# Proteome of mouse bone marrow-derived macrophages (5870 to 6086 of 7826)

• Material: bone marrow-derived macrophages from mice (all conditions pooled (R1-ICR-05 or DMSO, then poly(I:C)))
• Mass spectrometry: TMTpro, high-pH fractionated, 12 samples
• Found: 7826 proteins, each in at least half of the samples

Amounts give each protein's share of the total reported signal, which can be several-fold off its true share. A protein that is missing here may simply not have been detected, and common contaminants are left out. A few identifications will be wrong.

Knl1 (Outer kinetochore KNL1 complex subunit KNL1) [Q66JQ7]: 21 ppm; Bard1 (BRCA1-associated RING domain protein 1) [O70445]: 21 ppm; Tp53bp2 (Apoptosis-stimulating of p53 protein 2) [Q8CG79]: 21 ppm; Pan2 (PAN2-PAN3 deadenylation complex catalytic subunit Pan2) [Q8BGF7]: 21 ppm; Axin1 (Axin-1) [O35625]: 21 ppm; Rictor (Rapamycin-insensitive companion of mTOR) [Q6QI06]: 21 ppm; Abca9 (ATP-binding cassette sub-family A member 9) [Q8K449]: 21 ppm; Btbd9 (BTB/POZ domain-containing protein 9) [Q8C726]: 21 ppm; Mertk (Tyrosine-protein kinase Mer) [Q60805]: 21 ppm; Tmem59 (Transmembrane protein 59) [Q9QY73]: 21 ppm; Fzr1 (Fizzy-related protein homolog) [Q9R1K5]: 21 ppm; Map1lc3b (Microtubule-associated protein 1 light chain 3 beta) [Q9CQV6]: 21 ppm.
Slc29a3 (Equilibrative nucleoside transporter 3) [Q99P65]: 21 ppm; Nmnat3 (Nicotinamide/nicotinic acid mononucleotide adenylyltransferase 3) [Q99JR6]: 21 ppm; Lbh (Protein LBH) [Q9CX60]: 21 ppm; Clk2 (Dual specificity protein kinase CLK2) [O35491]: 21 ppm; Ska1 (SKA complex subunit 1) [Q9CPV1]: 21 ppm; Mrps14 (Small ribosomal subunit protein uS14m) [Q9CR88]: 21 ppm; Rac3 (Ras-related C3 botulinum toxin substrate 3) [P60764]: 21 ppm; Tubb2a (Tubulin beta-2A chain) [Q7TMM9]: 21 ppm; Pias1 (E3 SUMO-protein ligase PIAS1) [O88907]: 21 ppm; H2bc21 (Histone H2B type 2-E) [Q64524]: 21 ppm; Emsy (BRCA2-interacting transcriptional repressor EMSY) [Q8BMB0]: 21 ppm; Pimreg (Protein PIMREG) [Q8BFY7]: 21 ppm.
Zmym3 (Zinc finger MYM-type protein 3) [Q9JLM4]: 21 ppm; E2f2 (Transcription factor E2F2) [P56931]: 21 ppm; Pcnx2 (Pecanex-like protein 2) [Q5DU28]: 21 ppm; Gabarapl1 (Gamma-aminobutyric acid receptor-associated protein-like 1) [Q8R3R8]: 21 ppm; Prmt7 (Protein arginine N-methyltransferase 7) [Q922X9]: 21 ppm; Retreg3 (Reticulophagy regulator 3) [Q9CQV4]: 21 ppm; Churc1 (Protein Churchill) [Q6DG52]: 21 ppm; Pf4 (Platelet factor 4) [Q9Z126]: 20 ppm; Strada (STE20-related kinase adapter protein alpha) [Q3UUJ4]: 20 ppm; Actr5 (Actin-related protein 5) [Q80US4]: 20 ppm; Ap4b1 (AP-4 complex subunit beta-1) [Q9WV76]: 20 ppm; Zfp36 (mRNA decay activator protein ZFP36) [P22893]: 20 ppm.
Snx10 (Sorting nexin-10) [Q9CWT3]: 20 ppm; Birc2 (Baculoviral IAP repeat-containing protein 2) [Q62210]: 20 ppm; Nudt13 (NAD(P)H pyrophosphatase NUDT13, mitochondrial) [Q8JZU0]: 20 ppm; Tmem87b (Transmembrane protein 87B) [Q8BKU8]: 20 ppm; Zhx3 (Zinc fingers and homeoboxes protein 3) [Q8C0Q2]: 20 ppm; Fam210a (Protein FAM210A) [Q8BGY7]: 20 ppm; Agpat2 (1-acyl-sn-glycerol-3-phosphate acyltransferase beta) [Q8K3K7]: 20 ppm; Fam234b (Protein FAM234B) [Q8BYI8]: 20 ppm; Ebag9 (Receptor-binding cancer antigen expressed on SiSo cells) [Q9D0V7]: 20 ppm; Ndor1 (NADPH-dependent diflavin oxidoreductase 1) [A2AI05]: 20 ppm; Rab33b (Ras-related protein Rab-33B) [O35963]: 20 ppm; Ncoa6 (Nuclear receptor coactivator 6) [Q9JL19]: 20 ppm.
Sbno2 (Protein strawberry notch homolog 2) [Q7TNB8]: 20 ppm; Nfat5 (Nuclear factor of activated T-cells 5) [Q9WV30]: 20 ppm; Cnnm2 (Metal transporter CNNM2) [Q3TWN3]: 20 ppm; Zfand3 (AN1-type zinc finger protein 3) [Q497H0]: 20 ppm; Maip1 (m-AAA protease-interacting protein 1, mitochondrial) [Q8BHE8]: 20 ppm; Fabp7 (Fatty acid-binding protein, brain) [P51880]: 20 ppm; Ppp1r11 (E3 ubiquitin-protein ligase PPP1R11) [Q8K1L5]: 20 ppm; Fcgr2 (Low affinity immunoglobulin gamma Fc region receptor II) [P08101]: 20 ppm; Lsm14b (Protein LSM14 homolog B) [Q8CGC4]: 20 ppm; Rab3a (Ras-related protein Rab-3A) [P63011]: 20 ppm; Mcur1 (Mitochondrial calcium uniporter regulator 1) [Q9CXD6]: 20 ppm; Slc25a19 (Mitochondrial thiamine pyrophosphate carrier) [Q9DAM5]: 20 ppm.
Alkbh8 (tRNA (carboxymethyluridine(34)-5-O)-methyltransferase ALKBH8) [Q80Y20]: 20 ppm; Cercam (Inactive glycosyltransferase 25 family member 3) [A3KGW5]: 20 ppm; Foxo3 (Forkhead box protein O3) [Q9WVH4]: 20 ppm; Noa1 (Nitric oxide-associated protein 1) [Q9JJG9]: 20 ppm; H2-T23 (H-2 class I histocompatibility antigen, D-37 alpha chain) [P06339]: 20 ppm; Arid5b (AT-rich interactive domain-containing protein 5B) [Q8BM75]: 20 ppm; Fam117b (Protein FAM117B) [Q3U3E2]: 20 ppm; Brms1 (Breast cancer metastasis-suppressor 1 homolog) [Q99N20]: 20 ppm; Metrnl (Meteorin-like protein) [Q8VE43]: 20 ppm; Dgkq (Diacylglycerol kinase theta) [Q6P5E8]: 20 ppm; Yeats2 (YEATS domain-containing protein 2) [Q3TUF7]: 20 ppm; Polr2m (DNA-directed RNA polymerase II subunit GRINL1A) [Q6P6I6]: 20 ppm.
Sod3 (Extracellular superoxide dismutase [Cu-Zn]) [O09164]: 20 ppm; Fuom (Fucose mutarotase) [Q8R2K1]: 20 ppm; Tmem184b (Transmembrane protein 184B) [Q8BG09]: 20 ppm; Oma1 (Metalloendopeptidase OMA1, mitochondrial) [Q9D8H7]: 20 ppm; Rcor3 (REST corepressor 3) [Q6PGA0]: 20 ppm; Banp (Protein BANP) [Q8VBU8]: 20 ppm; Gzf1 (GDNF-inducible zinc finger protein 1) [Q4VBD9]: 20 ppm; Fem1b (Protein fem-1 homolog B) [Q9Z2G0]: 20 ppm; Cd300ld (CMRF35-like molecule 5) [Q8VCH2]: 20 ppm; Polr1g (DNA-directed RNA polymerase I subunit RPA34) [Q76KJ5]: 20 ppm; Mrm3 (rRNA methyltransferase 3, mitochondrial) [Q5ND52]: 20 ppm; Carnmt1 (Carnosine N-methyltransferase) [Q80UY1]: 20 ppm.
Ttc39b (Tetratricopeptide repeat protein 39B) [Q8BYY4]: 20 ppm; Nol12 (Nucleolar protein 12) [Q8BG17]: 20 ppm; Tprkb (EKC/KEOPS complex subunit Tprkb) [Q8QZZ7]: 20 ppm; Il10rb (Interleukin-10 receptor subunit beta) [Q61190]: 20 ppm; Psmf1 (Proteasome inhibitor PI31 subunit) [Q8BHL8]: 20 ppm; Atad5 (ATPase family AAA domain-containing protein 5) [Q4QY64]: 20 ppm; Lman2l (VIP36-like protein) [P59481]: 20 ppm; Jtb (Protein JTB) [O88824]: 20 ppm; Prrc2b (Protein PRRC2B) [Q7TPM1]: 20 ppm; Sc5d (Lathosterol oxidase) [O88822]: 20 ppm; Fstl1 (Follistatin-related protein 1) [Q62356]: 20 ppm; Mettl17 (Ribosome assembly protein METTL17, mitochondrial) [Q3U2U7]: 20 ppm.
Mmtag2 (Multiple myeloma tumor-associated protein 2 homolog) [Q99LX5]: 20 ppm; Pkmyt1 (Membrane-associated tyrosine- and threonine-specific cdc2-inhibitory kinase) [Q9ESG9]: 20 ppm; Map4k3 (Mitogen-activated protein kinase kinase kinase kinase 3) [Q99JP0]: 20 ppm; Herpud1 (Homocysteine-responsive endoplasmic reticulum-resident ubiquitin-like domain member 1 protein) [Q9JJK5]: 20 ppm; Sqle (Squalene monooxygenase) [P52019]: 20 ppm; Cep85 (Centrosomal protein of 85 kDa) [Q8BMK0]: 20 ppm; Ccdc137 (Coiled-coil domain-containing protein 137) [Q8R0K4]: 20 ppm; Map2k6 (Dual specificity mitogen-activated protein kinase kinase 6) [P70236]: 20 ppm; Dhx33 (ATP-dependent RNA helicase DHX33) [Q80VY9]: 20 ppm; Ccny (Cyclin-Y) [Q8BGU5]: 20 ppm; Sgsm3 (Small G protein signaling modulator 3) [Q8VCZ6]: 20 ppm; Rnf220 (E3 ubiquitin-protein ligase Rnf220) [Q6PDX6]: 19 ppm.
Camp (Cathelicidin antimicrobial peptide) [P51437]: 19 ppm; Slc20a1 (Sodium-dependent phosphate transporter 1) [Q61609]: 19 ppm; Thap12 (52 kDa repressor of the inhibitor of the protein kinase) [Q9CUX1]: 19 ppm; Uchl1 (Ubiquitin carboxyl-terminal hydrolase isozyme L1) [Q9R0P9]: 19 ppm; Uqcc3 (Ubiquinol-cytochrome-c reductase complex assembly factor 3) [Q8K2T4]: 19 ppm; Ifitm3 (Interferon-induced transmembrane protein 3) [Q9CQW9]: 19 ppm; Sccpdh (Saccharopine dehydrogenase-like oxidoreductase) [Q8R127]: 19 ppm; Surf2 (Surfeit locus protein 2) [P09926]: 19 ppm; Psen1 (Presenilin-1) [P49769]: 19 ppm; Tdp2 (Tyrosyl-DNA phosphodiesterase 2) [Q9JJX7]: 19 ppm; Nsmce2 (E3 SUMO-protein ligase NSE2) [Q91VT1]: 19 ppm; Tnfrsf26 (Tumor necrosis factor receptor superfamily member 26) [P83626]: 19 ppm.
Glt8d1 (Glycosyltransferase 8 domain-containing protein 1) [Q6NSU3]: 19 ppm; Kat6a (Histone acetyltransferase KAT6A) [Q8BZ21]: 19 ppm; Gorab (RAB6-interacting golgin) [Q8BRM2]: 19 ppm; Tube1 (Tubulin epsilon chain) [Q9D6T1]: 19 ppm; Mcm10 (Protein MCM10 homolog) [Q0VBD2]: 19 ppm; Plaur (Urokinase plasminogen activator surface receptor) [P35456]: 19 ppm; Ube2t (Ubiquitin-conjugating enzyme E2 T) [Q9CQ37]: 19 ppm; Col5a1 (Collagen alpha-1(V) chain) [O88207]: 19 ppm; Trpm7 (Transient receptor potential cation channel subfamily M member 7) [Q923J1]: 19 ppm; Whr1 (Winged helix repair factor 1) [Q9JHN8]: 19 ppm; Q8C3W1 (Uncharacterized protein C1orf198 homolog): 19 ppm; Nat9 (Alpha/beta-tubulin-N-acetyltransferase 9) [Q3UG98]: 19 ppm.
Tia1 (Cytotoxic granule associated RNA binding protein TIA1) [P52912]: 19 ppm; Rcn1 (Reticulocalbin-1) [Q05186]: 19 ppm; Marchf5 (E3 ubiquitin-protein ligase MARCHF5) [Q3KNM2]: 19 ppm; Eef1a2 (Elongation factor 1-alpha 2) [P62631]: 19 ppm; Gemin2 (Gem-associated protein 2) [Q9CQQ4]: 19 ppm; Ciao2b (Cytosolic iron-sulfur assembly component 2B) [Q9D187]: 19 ppm; Nip7 (60S ribosome subunit biogenesis protein NIP7 homolog) [Q9CXK8]: 19 ppm; Ca5b (Carbonic anhydrase 5B, mitochondrial) [Q9QZA0]: 19 ppm; Commd8 (COMM domain-containing protein 8) [Q9CZG3]: 19 ppm; Usp28 (Ubiquitin carboxyl-terminal hydrolase 28) [Q5I043]: 19 ppm; Mmp8 (Neutrophil collagenase) [O70138]: 19 ppm; Ormdl1 (ORM1-like protein 1) [Q921I0]: 19 ppm.
Rmnd1 (Required for meiotic nuclear division protein 1 homolog) [Q8CI78]: 19 ppm; Ndufaf3 (NADH dehydrogenase [ubiquinone] 1 alpha subcomplex assembly factor 3) [Q9JKL4]: 19 ppm; Pou2f2 (POU domain, class 2, transcription factor 2) [Q00196]: 19 ppm; Fbxl8 (F-box/LRR-repeat protein 8) [Q8CIG9]: 19 ppm; Fam133b (Protein FAM133B) [Q9CVI2]: 19 ppm; Lrrc58 (Leucine-rich repeat-containing protein 58) [Q3UGP9]: 19 ppm; Zyg11b (Protein zyg-11 homolog B) [Q3UFS0]: 19 ppm; Pkp4 (Plakophilin-4) [Q68FH0]: 19 ppm; Nfya (Nuclear transcription factor Y subunit alpha) [P23708]: 19 ppm; Fsip2 (Fibrous sheath-interacting protein 2) [A2ARZ3]: 19 ppm; Usf2 (Upstream stimulatory factor 2) [Q64705]: 19 ppm; Rnf130 (E3 ubiquitin-protein ligase RNF130) [Q8VEM1]: 19 ppm.
Ap1s2 (AP-1 complex subunit sigma-2) [Q9DB50]: 19 ppm; Aph1a (Gamma-secretase subunit APH-1A) [Q8BVF7]: 19 ppm; Amacr (Alpha-methylacyl-CoA racemase) [O09174]: 19 ppm; Dpm3 (Dolichol-phosphate mannosyltransferase subunit 3) [Q9D1Q4]: 19 ppm; Secisbp2l (Selenocysteine insertion sequence-binding protein 2-like) [Q6A098]: 19 ppm; Macroh2a2 (Core histone macro-H2A.2) [Q8CCK0]: 19 ppm; Ctla2b (Protein CTLA-2-beta) [P12400]: 19 ppm; Slc25a32 (Solute carrier family 25 member 32) [Q8BMG8]: 19 ppm; Nabp1 (SOSS complex subunit B2) [Q8BGW5]: 19 ppm; Dysf (Dysferlin) [Q9ESD7]: 19 ppm; Meak7 (MTOR-associated protein MEAK7) [Q8K0P3]: 19 ppm; Hmgcr (3-hydroxy-3-methylglutaryl-coenzyme A reductase) [Q01237]: 19 ppm.
Adgrl2 (Adhesion G protein-coupled receptor L2) [Q8JZZ7]: 19 ppm; Ctdsp1 (Carboxy-terminal domain RNA polymerase II polypeptide A small phosphatase 1) [P58466]: 19 ppm; Tcp11l2 (T-complex protein 11-like protein 2) [Q8K1H7]: 19 ppm; Natd1 (Protein NATD1) [Q9DBW3]: 19 ppm; Fam193a (Protein FAM193A) [Q8CGI1]: 19 ppm; Cdc42se1 (CDC42 small effector protein 1) [Q8BHL7]: 19 ppm; Snx33 (Sorting nexin-33) [Q4VAA7]: 19 ppm; Entr1 (Endosome-associated-trafficking regulator 1) [A2AIW0]: 19 ppm; Adck1 (AarF domain-containing protein kinase 1) [Q9D0L4]: 19 ppm; Tanc2 (Protein TANC2) [A2A690]: 19 ppm; Trim59 (Tripartite motif-containing protein 59) [Q922Y2]: 19 ppm; Lrrc14 (Leucine-rich repeat-containing protein 14) [Q8VC16]: 19 ppm.
Slc11a1 (Natural resistance-associated macrophage protein 1) [P41251]: 19 ppm; Ap5s1 (AP-5 complex subunit sigma-1) [Q9D742]: 19 ppm; L3mbtl2 (Lethal(3)malignant brain tumor-like protein 2) [P59178]: 19 ppm; Dhdds (Dehydrodolichyl diphosphate synthase complex subunit Dhdds) [Q99KU1]: 19 ppm; Nek6 (Serine/threonine-protein kinase Nek6) [Q9ES70]: 19 ppm; Map2k5 (Dual specificity mitogen-activated protein kinase kinase 5) [Q9WVS7]: 19 ppm; Tnf (Tumor necrosis factor) [P06804]: 19 ppm; Bag4 (BAG family molecular chaperone regulator 4) [Q8CI61]: 19 ppm; Hsd3b7 (3 beta-hydroxysteroid dehydrogenase type 7) [Q9EQC1]: 19 ppm; Ctso (Cathepsin O) [Q8BM88]: 19 ppm; Atg16l2 (Protein Atg16l2) [Q6KAU8]: 19 ppm; Slc7a6os (Probable RNA polymerase II nuclear localization protein SLC7A6OS) [Q7TPE5]: 19 ppm.
Slc9a9 (Sodium/hydrogen exchanger 9) [Q8BZ00]: 19 ppm; Nfkbie (NF-kappa-B inhibitor epsilon) [O54910]: 19 ppm; Ift122 (Intraflagellar transport protein 122 homolog) [Q6NWV3]: 19 ppm; Rnf150 (RING finger protein 150) [Q5DTZ6]: 19 ppm; Phospho2 (Pyridoxal phosphate phosphatase PHOSPHO2) [Q9D9M5]: 19 ppm; Znf263 (Zinc finger protein 263) [Q8CF60]: 19 ppm; Pgap3 (GPI-specific phospholipase A2-like PGAP3) [A2A559]: 18 ppm; Abt1 (Activator of basal transcription 1) [Q9QYL7]: 18 ppm; Col18a1 (Collagen alpha-1(XVIII) chain) [P39061]: 18 ppm; Acbd6 (Acyl-CoA-binding domain-containing protein 6) [Q9D061]: 18 ppm; Elovl5 (Very long chain fatty acid elongase 5) [Q8BHI7]: 18 ppm; Syngr1 (Synaptogyrin-1) [O55100]: 18 ppm.
Taf3 (Transcription initiation factor TFIID subunit 3) [Q5HZG4]: 18 ppm; Pars2 (Probable proline--tRNA ligase, mitochondrial) [Q8CFI5]: 18 ppm; Rnf169 (E3 ubiquitin-protein ligase RNF169) [E9Q7F2]: 18 ppm; Stard9 (StAR-related lipid transfer protein 9) [Q80TF6]: 18 ppm; Arsg (Arylsulfatase G) [Q3TYD4]: 18 ppm; Asf1b (Histone chaperone ASF1B) [Q9DAP7]: 18 ppm; Tmem164 (Transmembrane protein 164) [Q6PHN7]: 18 ppm; Tbc1d14 (TBC1 domain family member 14) [Q8CGA2]: 18 ppm; Slc12a2 (Solute carrier family 12 member 2) [P55012]: 18 ppm; Rnf185 (E3 ubiquitin-protein ligase RNF185) [Q91YT2]: 18 ppm; Brd9 (Bromodomain-containing protein 9) [Q3UQU0]: 18 ppm; Crlf2 (Cytokine receptor-like factor 2) [Q8CII9]: 18 ppm.
Znf771 (Zinc finger protein 771) [Q8BJ90]: 18 ppm.